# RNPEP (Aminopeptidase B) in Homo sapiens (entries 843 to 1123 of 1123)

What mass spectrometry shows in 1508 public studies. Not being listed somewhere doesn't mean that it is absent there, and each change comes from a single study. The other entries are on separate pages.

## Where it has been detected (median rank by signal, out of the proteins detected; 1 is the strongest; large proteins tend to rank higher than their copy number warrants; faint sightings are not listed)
• TIG-3 cells  #2800 of 6700 (1 study)
• frontal lobe  #1900 of 3000 (1 study)
• hematopoietic stem cells  #2000 of 3500 (1 study)
• muscle-tendon tissue  #1900 of 3000 (1 study)
• KMS-34 cells  #2400 of 4700 (1 study)
• KCNR cells  #3300 of 8700 (1 study)
• motor cortex  #2000 of 3000 (1 study)
• iPSC-derived cardioids  #2500 of 4600 (1 study)
• bile duct  #2700 of 4600 (1 study)
• blastocyst  #3300 of 5800 (1 study)
• hippocampal graft (Homo sapiens with Mus musculus)  #4000 of 7600 (1 study)
• N/TERT-1 keratinocytes  #4100 of 6900 (1 study)

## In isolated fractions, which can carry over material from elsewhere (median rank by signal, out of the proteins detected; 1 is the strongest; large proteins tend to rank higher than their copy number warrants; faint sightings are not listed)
• hippocampus, RIPA buffer extract  #84 of 4200 (1 study)
• RT4 cells, amyloid fraction  #64 of 1300 (1 study)
• SiHa cells, cytoplasm  #120 of 2200 (1 study)
• DiFi cells, supermeres  #90 of 1100 (2 studies, 53 to 130)
• fibroblasts, cytosol  #220 of 6100 (1 study)
• LS1034 cells, culture medium  #220 of 5700 (1 study)
• fibroblasts, cytosol (Homo sapiens with Murine respirovirus)  #220 of 5900 (1 study)
• LNCaP cells, extracellular vesicles  #190 of 3800 (1 study)
• MDA-MB-468 cells, culture medium  #150 of 2400 (1 study)
• DiFi cells, extracellular nanoparticles  #150 of 1300 (1 study)
• lung cancer cell lines, culture medium  #270 of 4100 (1 study)
• MDA-MB-231 cells, culture medium  #230 of 2800 (2 studies, 190 to 260)
• H1703 cells, culture medium  #140 of 1100 (1 study)
• HEK293 cells, culture medium  #160 of 1300 (1 study)
• pancreatic cancer cell lines, culture medium  #240 of 2900 (2 studies, 190 to 300)
• pancreatic ductal adenocarcinoma cells, secretome  #250 of 3100 (1 study)
• seminal plasma, extracellular vesicles  #220 of 2200 (1 study)
• colorectal cancer cell lines, culture medium  #300 of 4100 (1 study)
• H2228 cells, culture medium  #180 of 1300 (1 study)
• bronchoalveolar lavage fluid, depleted of abundant proteins  #170 of 1200 (2 studies, 140 to 210)
• SUIT-2 cells, culture medium  #220 of 1900 (1 study)
• HPDE H6c7 cells, culture medium  #110 of 510 (1 study)
• HaCaT cells, culture medium  #160 of 890 (2 studies, 140 to 170)
• HNSCC cell lines, culture medium  #300 of 3000 (1 study)
• pancreatic cancer cell lines, cell surface  #330 of 3600 (1 study)
• brain microvascular endothelial cells, culture medium  #230 of 1700 (1 study)
• BLaER1 cells, chromatin  #400 of 4800 (1 study)
• HEK293 cells, soluble fraction  #380 of 4300 (1 study)
• H1650 cells, culture medium  #160 of 730 (1 study)
• HEK293F cells, cytoplasm  #450 of 5700 (1 study)
• foreskin fibroblasts, cytoplasm  #460 of 5900 (1 study)
• endometrial stromal cells, culture medium  #150 of 620 (1 study)
• MCF-7 cells, extracellular vesicles  #290 of 2300 (2 studies, 230 to 350)
• cancer-associated fibroblasts, culture medium  #400 of 4100 (1 study)
• HEK293 cells, cytosol  #380 of 3500 (1 study)
• HPDE cells, culture medium  #280 of 2000 (1 study)
• Capan-2 cells, culture medium  #150 of 560 (1 study)
• neutrophils, cytosol  #260 of 1500 (1 study)
• MCF10A cells, extracellular vesicles  #300 of 2100 (1 study)
• A431 cells, culture medium  #220 of 1100 (1 study)
• H522 cells, culture medium  #240 of 1300 (1 study)
• 3D bone model, culture medium  #320 of 2300 (1 study)
• MIA PaCa-2 cells, soluble fraction  #300 of 2000 (1 study)
• engineered vascular tissue, ECM-enriched extract (guanidine)  #600 of 7800 (1 study)
• IMR-90 cells, soluble fraction  #580 of 7100 (1 study)
• engineered vascular tissue, soluble extract  #620 of 8100 (1 study)
• NCI-H2081 cells, culture medium  #260 of 1400 (1 study)
• HT-29 cells, culture medium  #320 of 2200 (1 study)
• U937 cells, culture medium  #320 of 2100 (1 study)
• LoVo cells, culture medium  #320 of 2100 (1 study)
• MOLM-14 cells, extracellular vesicles  #380 of 2800 (1 study)
• A549 cells, culture medium  #380 of 2900 (2 studies)
• circulating angiogenic cells, culture medium  #240 of 1100 (1 study)
• mesenchymal stromal cells, extracellular vesicles  #350 of 2200 (1 study)
• K562 cells, NP-40-soluble fraction  #550 of 5400 (1 study)
• retina, lysis buffer extract  #510 of 4400 (1 study)
• HT-1197 cells, amyloid fraction  #300 of 1500 (1 study)
• HCT116 cells, cytoplasm  #440 of 3000 (2 studies, 410 to 460)
• PANC-1 cells, culture medium  #380 of 2200 (2 studies, 360 to 390)
• breast cancer cell lines, culture medium  #310 of 1500 (1 study)
• COLO 205 cells, culture medium  #390 of 2200 (1 study)
• lung, soluble fraction  #400 of 2300 (1 study)
• nasal epithelial cells, mucus  #530 of 4000 (1 study)
• blood plasma, depleted of abundant proteins  #400 of 2200 (3 studies, 290 to 790)
• HUVEC, culture medium  #480 of 3100 (1 study)
• bronchial epithelial cells, mucus  #550 of 4000 (1 study)
• amniotic fluid, extracellular vesicles  #560 of 4100 (2 studies, 440 to 670)
• fibroblasts, culture medium  #360 of 1700 (1 study)
• urine, extracellular vesicles  #370 of 1700 (1 study)
• MDA-MB-231 cells, sheddome supernatant  #410 of 2100 (1 study)
• HT-29 cells, extracellular vesicles  #440 of 2300 (1 study)
• adipocytes, culture medium  #360 of 1600 (1 study)
• K562 cells, lysosomal insoluble fraction  #570 of 3600 (1 study)
• HCC4018 cells, culture medium  #370 of 1500 (1 study)
• MDA-MB-231 cells, cytosol  #640 of 4200 (1 study)
• keratinocytes, culture medium  #400 of 1600 (1 study)
• LoVo cells, extracellular vesicles  #440 of 2000 (1 study)
• KM12L4a cells, culture medium  #530 of 2700 (1 study)
• SW480 cells, culture medium  #730 of 5100 (1 study)
• PLB-985 cells, extracellular vesicles  #400 of 1500 (1 study)
• T128 cells, cell surface  #550 of 2800 (1 study)
• HBEC34-KT cells, culture medium  #740 of 5000 (1 study)
• HCT116 cells, culture medium  #510 of 2400 (1 study)
• Caco-2 cells, culture medium  #490 of 2100 (2 studies, 410 to 560)
• PC-3 cells, extracellular vesicles  #650 of 3600 (1 study)
• dental pulp stem cells, culture medium  #520 of 2300 (1 study)
• iPSC-derived astrocytes, culture medium  #620 of 3100 (1 study)
• virions (Human betaherpesvirus 5 with Homo sapiens)  #580 of 2800 (1 study)
• myotubes, culture medium  #550 of 2500 (1 study)
• skin, cellular extract  #420 of 1500 (1 study)
• COLO 205 cells, extracellular vesicles  #510 of 2100 (1 study)
• MOLM-13 cells, mitochondria  #510 of 2100 (1 study)
• PLB-985 cells, extracellular vesicles (Homo sapiens with Aspergillus fumigatus)  #450 of 1500 (1 study)
• metastatic melanoma tissue, extracellular vesicles  #910 of 6000 (1 study)
• C-33 A cells, cytoplasm  #560 of 2300 (1 study)
• glioblastoma cells, culture medium  #600 of 2300 (2 studies, 500 to 690)
• MIA PaCa-2 cells, culture medium  #630 of 2600 (2 studies, 590 to 670)
• HEK293F cells, cytosol  #670 of 2900 (1 study)
• naive pluripotent stem cells, chromatin  #940 of 5600 (1 study)
• Expi293F cells, extracellular vesicles  #680 of 2900 (1 study)
• angular gyrus, sarkosyl-insoluble fraction  #820 of 4000 (1 study)
• stem cells from human exfoliated deciduous teeth, culture medium  #600 of 2100 (1 study)
• white matter, extracellular vesicles  #780 of 3500 (1 study)
• RKO cells, culture medium  #640 of 2200 (1 study)
• spinal cord, synaptoneurosomes  #1000 of 5500 (1 study)
• colorectal cancer organoids, culture medium  #880 of 3700 (1 study)
• HEK293T cells, REEP5-positive ER membrane vesicles  #880 of 3700 (1 study)
• SU-DHL-5 cells, chromatin  #890 of 3400 (1 study)
• retina, RIPA buffer extract  #1000 of 4600 (1 study)
• BEAS-2B cells, cytoplasm  #980 of 3800 (1 study)
• HEK293T cells, microsomes  #1300 of 6400 (1 study)
• HEK293T cells, extracellular vesicles  #1000 of 4200 (1 study)
• Jurkat cells, extracellular vesicles  #1000 of 4100 (2 studies, 1000 to 1100)
• LAPC-4 cells, extracellular vesicles  #1300 of 5600 (1 study)
• A549 cells, late endosomes (Homo sapiens with Influenza A virus)  #2000 of 7200 (1 study)

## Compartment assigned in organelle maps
• cytosol (UniProt gives secreted)  U2OS cells, Flp-In 293 cells, HFFF2 cells, HEK293 cells, SGBS adipocytes, SGBS preadipocytes, THP-1 cells, iNeurons, HaCaT cells, iPSC-CMs, A549 cells

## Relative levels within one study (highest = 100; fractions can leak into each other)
• SK-BR-3 cells 100, HCC70 cells 93, HCC1187 cells 61, HCC1954 cells 60, down to BT-549 cells 39
• HCC1419 cells 100, T47D cells 92, BT-20 cells 76, MDA-MB-157 cells 66, down to CAL-51 cells 44
• MDA-MB-453 cells 100, SUM185PE cells 60, HCC2157 cells 52, HCC1599 cells 47, down to BT-549 cells 37
• foreskin fibroblasts 100, embryoid bodies 59, induced pluripotent stem cells 53
• HT-29 cells 100, induced pluripotent stem cells 68, RKO cells 46
• OCI-AML2 cells 100, OCI-AML3 cells 71, OCI-AML5 cells 69, Mono-Mac-6 cells 67, down to ME-1 cells 7
• A375 cells 100, SH-4 cells 89, G-361 cells 65, SK-MEL-1 cells 57, down to RPMI-7951 cells 40
• COG-LL-394h cells 100, MHH-CALL-3 cells 99, COG-LL-402h cells 86, Kasumi-10 cells 84, down to ALL-SIL cells 31
• TT cells 100, COR-L24 cells 68, KYSE-270 cells 50, SU.86.86 cells 34
• AsPC-1 cells 100, Hs 766T cells 84, PL45 cells 55, MIA PaCa-2 cells 31
• foreskin fibroblasts 100, 2102Ep cells 41
• fractions of trophectoderm stem cells: extracellular vesicles 100, whole 100, nanovesicles 18
• CAL-33 cells 100, SK-N-AS cells 78, HEK293T cells 49, Jurkat cells 26
• stromal vascular fraction 100, white adipose tissue 63, adipocytes 50
• SNU-182 cells 100, PLC/PRF/5 cells 72, SNU-387 cells 71, HuH-6 cells 62, down to HLE cells 28
• SK-MEL-147 cells 100, NCI-H2030 cells 93, MCF7 cells 74, A431 cells 71, down to Jurkat cells 34
• SW1990 cells 100, AsPC-1 cells 86, Panc 10.05 cells 64, HPAC cells 61, down to MIA PaCa-2 cells 53
• SNU-182 cells 100, PLC/PRF/5 cells 72, SNU-387 cells 69, Huh-6 cells 62, down to HLE cells 28
• GIN31 cells 100, GIN8 cells 50
• KURAMOCHI cells 100, IGROV1 cells 86, JHOC-5 cells 78, NIH:OVCAR-3 cells 69, down to CaOV3 cells 36
• fractions of neural stem cells: cytosol 100, whole 81, nucleus 21
• NOMO-1 cells 100, K562 cells 75, MOLM-16 cells 25
• MCF10A cells 100, MDA-MB-231 cells 36, BT-549 cells 26
• fractions of HEK293T cells: whole 100, microsomes 82, SEC61b-positive ER membrane vesicles 49

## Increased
• PeS-9 (4 µM, 48 h) vs DMSO vehicle — human 22Rv1 prostate cancer cells — 1.6x (n=3)
• actinomycin D + nutlin-3a vs untreated — human A549 lung carcinoma cells (lysate) — 2.4x (n=3)
• 7 days storage vs immediate processing, citrate tube — large extracellular vesicles isolated from blood plasma of healthy adults — quantified only in Citrate 7 d (n=3)
• triple-negative breast tumor vs matched adjacent non-tumor tissue — surgically resected breast tissue from patients with triple-negative breast cancer — 1.9x (n=9)
• SARS-CoV-2 infection (24 h) vs mock — human Calu-3 cells — 1.9x (n=3)
• hESC-macrophage engraftment vs no macrophages, day 3 — engineered cardiac microtissues from human embryonic stem cell-derived cardiomyocytes and fibroblasts — 2.2x (n=7)
• hESC-macrophage engraftment vs no macrophages, day 14 — engineered cardiac microtissues from human embryonic stem cell-derived cardiomyocytes and fibroblasts — 1.6x (n=9)
• 90 days of differentiation vs undifferentiated stem cells — human neocortex-derived neuroepithelial stem cell cultures — 2.3x (n=3)
• 120 days of differentiation vs undifferentiated stem cells — human neocortex-derived neuroepithelial stem cell cultures — 1.7x (n=2)
• gefitinib-resistant HCC827/GR vs parental HCC827 — human HCC827 lung adenocarcinoma cells — 2.3x (n=3)
• cysteine-free medium vs complete medium (24 h) — human HEK293T cells — 1.6x (n=4)
• MG132 vs DMSO in cysteine-free medium — human HEK293T cells — 1.8x (n=4)
• day 12 of hepatogenic differentiation vs day 0 undifferentiated — human induced pluripotent stem cells undergoing hepatogenic differentiation — 1.6x (n=4)
• day 12 of HC3X differentiation vs day 0 undifferentiated — human induced pluripotent stem cells undergoing hepatogenic differentiation — 2.4x (n=4)
• day 20 of HC3X differentiation vs day 0 undifferentiated — human induced pluripotent stem cells undergoing hepatogenic differentiation — 3.2x (n=4)
• SARS-CoV infection (48 h) vs mock — human Huh7 hepatoma cells — 1.3x (n=3)
• day 7 vs day 0 of differentiation — human imBMEP-A immortalized bone marrow erythroid progenitor cells — 2.9x (n=8)
• replicative senescent vs proliferative — NP-40-insoluble fraction of human IMR90 lung fibroblasts — 1.5x (n=4)
• induced hepatocytes vs iPSCs, both control — induced hepatocytes differentiated from human iPSCs in culture vs human induced pluripotent stem cells — 2.2x (n=5)
• day 2 vs day 0 of neuronal differentiation — H9 human embryonic stem cells differentiating into induced neurons by NGN2 induction — 1.7x (n=2)
• day 4 vs day 0 of neuronal differentiation — H9 human embryonic stem cells differentiating into induced neurons by NGN2 induction — 2.3x (n=2)
• day 6 vs day 0 of neuronal differentiation — H9 human embryonic stem cells differentiating into induced neurons by NGN2 induction — 2x (n=2)
• day 8 vs day 0 of neuronal differentiation — H9 human embryonic stem cells differentiating into induced neurons by NGN2 induction — 1.8x (n=2); this study has 2 more such comparisons
• day 17 of differentiation vs day 0 — human induced pluripotent stem cells differentiated into keratinocytes in culture — 2.4x (n=5)
• apical-out suspension culture vs Matrigel culture, both in differentiation medium for 6 days — human jejunal enteroids derived from adult stem cells — 1.5x (n=4)
• STARD7 shRNA knockdown vs control shRNA — human MCF7 breast cancer cells — 1.6x (n=3)
• doxycycline-induced EWSR1-FLI1 knockdown vs untreated — human MHH-ES-1 Ewing sarcoma cells with doxycycline-inducible EWSR1-FLI1 shRNA — 1.6x (n=3)
• day 10 vs day 1 of differentiation, without IGF1 — primary human myotubes differentiated in culture from skeletal muscle myoblasts in serum-free medium — 1.8x (n=4)
• CREB knockdown vs control — human neuroblastoma cells — 2.3x (n=3)
• ZNF217 knockout vs wild type — human RC-K8 lymphoma cell clones — 1.4x (n=4)
• retinoic acid (7 days) vs vehicle — human SH-SY5Y neuroblastoma cells — 1.5x (n=3)
• FT671 vs DMSO, undifferentiated — human SH-SY5Y neuroblastoma cells — 1.6x (n=3)
• retinoic acid then retinoic acid plus TPA in 10% FBS for 6 days vs undifferentiated — human SH-SY5Y neuroblastoma cells — 1.5x (n=3)
• retinoic acid then retinoic acid plus TPA in 3% FBS for 6 days vs undifferentiated — human SH-SY5Y neuroblastoma cells — 1.6x (n=3)
• periprosthetic joint infection vs non-infectious arthroplasty failure — sonicate fluid from arthroplasty components removed at revision surgery from people — 2.1x (n=24)
• Sjögren's syndrome dry eye vs healthy subjects — tear fluid collected on Schirmer strips from human adults — 1.7x (n=6)
• semantic dementia vs non-demented controls — laser-microdissected grey matter of temporal cortex from human post-mortem brain — 1.6x (n=22)
• early-onset Alzheimer's disease vs age-matched cognitively unimpaired younger controls — post-mortem middle temporal lobe grey matter from human donors — 1.6x (n=11)
• TNF plus cycloheximide (24 h) vs before treatment — culture supernatant of human THP-1 cells — 1.6x (n=4)
• 2% DMSO vs N2B27 medium without DMSO — human naive pluripotent stem cells differentiated in 2D culture toward trophectoderm — 1.6x

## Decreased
• about 31-33 weeks vs about 20 weeks of gestation — albumin-depleted amniotic fluid from pregnant women — 1.4x (n=7)
• term vs second trimester gestation — extracellular vesicles isolated from human amniotic fluid — 2.5x (n=6)
• HIV-1 and SARS-CoV-2 co-infection vs mock — primary human brain astrocytes cultured from healthy cortical tissue — 1.4x (n=3)
• EBV infection (2 days) vs uninfected — primary B cells isolated from human peripheral blood and cultured — 1.4x (n=3)
• EBV infection (4 days) vs uninfected — primary B cells isolated from human peripheral blood and cultured — 1.5x (n=3)
• EBV infection (7 days) vs uninfected — primary B cells isolated from human peripheral blood and cultured — 1.5x (n=3)
• EBV infection (14 days) vs uninfected — primary B cells isolated from human peripheral blood and cultured — 1.4x (n=3)
• EBV infection (28 days) vs uninfected — primary B cells isolated from human peripheral blood and cultured — 1.3x (n=3)
• bone marrow (immature) reticulocytes vs circulating reticulocytes — human bone marrow reticulocytes vs human circulating reticulocytes isolated from peripheral blood — quantified only in circulating reticulocytes (n=4)
• BT-549 triple-negative breast cancer cells vs non-tumorigenic MCF-10A cells — human BT-549 breast cancer cells vs human MCF-10A breast epithelial cells — 3.8x (n=9)
• 96 h after BCR stimulation vs before stimulation — primary chronic lymphocytic leukemia B cells from peripheral blood of patients, cultured ex vivo — 1.5x (n=6)
• interferon gamma (600 ng/ml, 48 h) vs DMSO vehicle control — colorectal cancer patient-derived organoid cells expanded in culture — 1.5x (n=3)
• cortical organoids (IDMA medium) vs undifferentiated iPSCs — 10-week cortical organoids differentiated from human induced pluripotent stem cells vs human induced pluripotent stem cells (UCLiOO017-A-1 line) — 1.7x (n=3)
• cortical organoids (BrainPhys medium) vs undifferentiated iPSCs — 10-week cortical organoids differentiated from human induced pluripotent stem cells vs human induced pluripotent stem cells (UCLiOO017-A-1 line) — 3.5x (n=3)
• Plasmax vs DMEM culture medium — human CRL-1620 brain cancer cells — 1.8x (n=3)
• toxic epidermal necrolysis vs healthy skin — pan-cytokeratin-positive keratinocytes laser-microdissected from FFPE skin biopsies of people — 1.6x (n=5)
• STIL vs FOXJ1-negative epithelium — laser-microdissected epithelial cells from human fallopian tube lesions and high-grade serous carcinoma — 1.5x (n=8)
• NAA38 knockout vs wild type — human HAP1 cells — 7x (n=4)
• cPDS vs untreated — human HEK293T cells — 1.6x (n=5)
• MG132 (from 2 h after infection) vs no MG132, in vaccinia virus infection at 12 h — human HFFF-TERT fibroblasts — 1.4x (n=3)
• narciclasine (24 h) vs DMSO — human HMC3 microglial cells — 1.5x (n=3)
• Torin2 (24 h) vs DMSO — human HMC3 microglial cells — 1.6x (n=3)
• Ngn2-induced neurons (18 days) vs hiPSCs — human hiPSC-derived Ngn2-induced neurons vs human hiPSCs — 1.6x (n=2)
• day 40 neurons vs undifferentiated iPSCs — human iPSC-derived NGN2-induced glial-free excitatory neurons (igNeurons) differentiated from iPSCs — 2.6x (n=3)
• day 14 of neuronal induction vs undifferentiated iPSCs — human iPSC-derived cells carrying doxycycline-inducible NGN2, cultured feeder-free — 2.3x (n=3)
• iPSC 201B7 vs parental dermal fibroblasts — human induced pluripotent stem cells 201B7 vs human dermal fibroblasts HDF1388 in culture — 1.9x (n=3)
• day 60 vs day 5 of maturation, wild type — human iPSC-derived cardiomyocytes — 2x (n=3)
• day 21 of neuronal differentiation vs undifferentiated iPSCs — human KOLF2.1J iPSCs differentiated into neurons in culture — 1.9x (n=5)
• day 28 of neuronal differentiation vs undifferentiated iPSCs — human KOLF2.1J iPSCs differentiated into neurons in culture — 1.7x (n=5)
• day 5 vs day 0 of doxycycline-induced NGN3 differentiation — human NGN3-inducible iPSC-derived neurons (NGN3m line) differentiated in culture — 1.7x (n=3)
• day 5 vs day 3 of doxycycline-induced NGN3 differentiation — human NGN3-inducible iPSC-derived neurons (NGN3m line) differentiated in culture — 1.8x (n=3)
• day 7 of differentiation vs day 0 iPSCs — human Ff-I01 iPSCs differentiated into hepatocyte-like cells in 2D culture — 1.9x (n=3)
• day 9 of differentiation vs day 0 iPSCs — human Ff-I01 iPSCs differentiated into hepatocyte-like cells in 2D culture — 1.5x (n=3)
• day 11 of differentiation vs day 0 iPSCs — human Ff-I01 iPSCs differentiated into hepatocyte-like cells in 2D culture — 1.9x (n=3)
• day 13 of differentiation vs day 0 iPSCs — human Ff-I01 iPSCs differentiated into hepatocyte-like cells in 2D culture — 2x (n=3)
• day 17 of differentiation vs day 0 iPSCs — human Ff-I01 iPSCs differentiated into hepatocyte-like cells in 2D culture — 3.2x (n=2)
• erdafitinib-resistant vs parental — human JMSU1 bladder cancer cells — 2x (n=3)
• chronic BRAF-inhibitor resistant vs parental, both DMSO-treated — human K029A melanoma cells — 1.4x (n=3)
• large cell neuroendocrine carcinoma vs adenocarcinoma — early-stage non-small cell lung cancer tumours — 1.3x (n=10)
• MDA-MB-231 triple-negative breast cancer cells vs non-tumorigenic MCF-10A cells — human MDA-MB-231 breast cancer cells vs human MCF-10A breast epithelial cells — 2.8x (n=9)
• pancreatoblastoma vs normal — formalin-fixed paraffin-embedded pancreas tissue from people — 1.9x (n=9)
• 500 nM brequinar (7 days) vs DMSO — human PaTu-8902 pancreatic cancer cells — 1.4x (n=3)
• PC3 prostate cancer cells vs benign RWPE-1 cells, both in MEM — human PC3 prostate cancer cells vs human RWPE-1 benign prostate epithelial cells — 2x (n=3)
• castration-resistant LNCaP-AI vs hormone-naive LNCaP tumours — orthotopic tumours from human LNCaP prostate cancer cells grown in the prostate of male nude mice — 2.7x (n=3)
• leiomyosarcoma vs undifferentiated pleomorphic sarcoma — formalin-fixed paraffin-embedded soft tissue sarcoma tumours from patients — 1.7x (n=10)
• FB23-2 (8 µM, 24 h) vs DMSO — patient-derived SU-DIPGXIII diffuse midline glioma cells — 1.7x (n=3)
• squamous cell carcinoma vs basal cell carcinoma — tumour interstitial fluid from human skin tumour biopsies — 2.2x (n=7)
• TBXT-inhibiting DARPin D4 vs control DARPin E3_5, both with non-targeting sgRNA — human UM-Chor1 chordoma cells expressing Cas9 — 1.6x (n=3)
• reconditioning with whole blood vs decellularized — tissue-engineered human veins — 1.9x (n=15)

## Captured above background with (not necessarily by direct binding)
• 45S rRNA FISH+ labeling vs control — streptavidin pull-downs of biotinylated proteins from fixed human cultured cells — 2x (n=3)
• RPAP3 BioID vs EGFP BioID, with FBS — streptavidin pull-downs of BioID-labelled proteins from human Flp-In T-REx 293 cells — quantified only in RPAP3 FBS (n=3)
• EV RNA-tagged pull-down vs control, 5 h co-incubation — RNA-binding protein pull-downs from human Jurkat T cells co-incubated with EVs from RBE cells — quantified only in EV RNA 5 h (n=3)
• TRIM24 pull-down vs IgG — RIME pull-downs from human MCF-7 cells — 2.7x (n=4)

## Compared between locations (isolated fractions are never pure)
• embryonal carcinoma cells vs foreskin fibroblasts — Homo sapiens — 2.1x lower (n=3)
• primary adipocytes vs stromal vascular fraction — Homo sapiens — 1.9x lower (n=7)
• nucleus vs cytosol, resting cells — Homo sapiens CD4+ T cells — 5.5x lower (n=3)
• membrane/organelle fraction vs cytosol, resting cells — Homo sapiens CD4+ T cells — 3.8x lower (n=3)
• isolated cerebral vessels vs bulk cortical tissue — cortical brain tissue of healthy adult humans — 2.4x lower (n=4)
• nucleus vs cytoplasm in mock-infected cells — Homo sapiens cultured cells — 12x lower (n=4)
• embryonic stem cells vs foreskin fibroblasts — Homo sapiens — quantified only in Fibroblasts (n=3)
• FOXJ1-positive vs FOXJ1-negative epithelium — laser-microdissected epithelial cells from human fallopian tube lesions and high-grade serous carcinoma — 1.6x higher (n=25)
• fibroblastic foci vs IPF alveoli — laser-capture microdissected formalin-fixed lung tissue from humans — 2x lower (n=12)
• fibroblasts vs iPSCs — Homo sapiens — 1.8x higher (n=3)
• foreskin fibroblasts vs HS980 embryonic stem cells — Homo sapiens — 1.4x higher (n=3)
• nuclear vs cytoplasmic fraction, mock-infected — Homo sapiens foreskin fibroblasts — 6.9x lower (n=3)
• tumor cell regions vs cancer-associated fibroblast regions — Homo sapiens — 1.7x higher (n=3)
• nuclear fraction vs cytoplasmic fraction — Homo sapiens HEK293F cells — 6x lower (n=4)
• microsomes vs cell lysate — human HEK293T cells expressing cleavable epitope-tagged REEP5 — 1.4x lower (n=3)
• HT-29 cells vs iPSCs — Homo sapiens — 1.5x higher (n=3)
• hiPS cells vs HEK293 cells, both carrying inducible KRAB-dCas9 — Homo sapiens — 2.5x lower (n=3)
• neurites vs somata, wild-type ZNF804A — Homo sapiens iPSC-derived cortical neurons — 1.6x higher (n=5)
• KURAMOCHI vs OVSAHO cells — Homo sapiens — 1.5x higher (n=6)
• KURAMOCHI vs CAOV3 cells — Homo sapiens — 2.8x higher (n=6)
• monocytes vs CD8+ T cells — Homo sapiens — 2.8x higher (n=4)
• nucleus vs whole cell input — human neural stem cells — 3.4x lower (n=4)
• nucleus vs cytosol — human neural stem cells — 4.5x lower (n=4)
• islets vs exocrine tissue, non-pregnant — Homo sapiens — 2x lower (n=6)
• RKO cells vs iPSCs — Homo sapiens — 1.5x lower (n=3)

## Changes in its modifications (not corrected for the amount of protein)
• K188 acetylation (Q9H4A4): HDAC3 knockout with catalytically inactive HDAC3 vs wild type — human HAP1 cells — 1.6x lower (n=3)
• K446 acetylation (Q9H4A4): HDAC3 knockout with catalytically inactive HDAC3 vs wild type — human HAP1 cells — 1.6x lower (n=3)
• K555 acetylation (Q9H4A4): HDAC3 knockout with catalytically inactive HDAC3 vs wild type — human HAP1 cells — 1.4x lower (n=3)
• S19 phosphorylation (Q9H4A4): 10% serum (10 min) vs untreated — human ML-1 cells — 19x higher (n=4)
• S3 phosphorylation (Q9H4A4): vincristine vs untreated — human BE(2)-C MYCN-amplified neuroblastoma cells — 1.9x higher (n=3)
• S3 phosphorylation (Q9H4A4): cisplatin for 24 h vs untreated, V5-CT45 cells — human OVCAR5 ovarian cancer cells — quantified only in CT45 cisplatin 24h (n=4)
• S3 phosphorylation (Q9H4A4): USP7 inhibitor (4 h) vs untreated — human retinal pigment epithelial cells — 1.7x lower (n=2)
• S528 phosphorylation (Q9H4A4): vvDD-IL2 vaccinia virus infection vs mock — human PANC-1 pancreatic carcinoma cells — 1.4x lower (n=4)
• S7 phosphorylation (Q9H4A4): vincristine vs untreated — human BE(2)-C MYCN-amplified neuroblastoma cells — 1.7x higher (n=3)
• S7 phosphorylation (Q9H4A4): cisplatin for 24 h vs untreated, V5-CT45 cells — human OVCAR5 ovarian cancer cells — 1.5x lower (n=4)
• S7 phosphorylation (Q9H4A4): MRTX1257 (24 h) vs DMSO — human SW837 colorectal cancer cells — 2.2x higher (n=4)